Homo sapiens ZYG11A (Protein zyg-11 homolog A) [Q6WRX3]

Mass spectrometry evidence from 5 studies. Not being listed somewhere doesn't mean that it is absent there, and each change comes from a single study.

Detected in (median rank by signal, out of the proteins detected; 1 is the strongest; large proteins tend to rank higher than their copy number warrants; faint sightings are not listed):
  BJ fibroblasts [#1000 of 2500 (1 study)]
  1321N1 cells [#5800 of 11000 (1 study)]
  Huh7 cells [#6100 of 11000 (1 study)]
  trophectoderm-like cells [#5400 of 8600 (1 study)]

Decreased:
  doxycycline-induced SPG7 E409Q vs uninduced (DMSO) — human HEK cells with inducible His-tagged SPG7 — 2.1-fold (n=5)
  2% DMSO vs N2B27 medium without DMSO — human naive pluripotent stem cells differentiated in 2D culture toward trophectoderm — 2.4-fold

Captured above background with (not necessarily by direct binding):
  FLAG-USP19 pull-down vs FLAG-MXRA8 pull-down — anti-FLAG pull-downs from human HEK293T cells — 3.8-fold (n=4)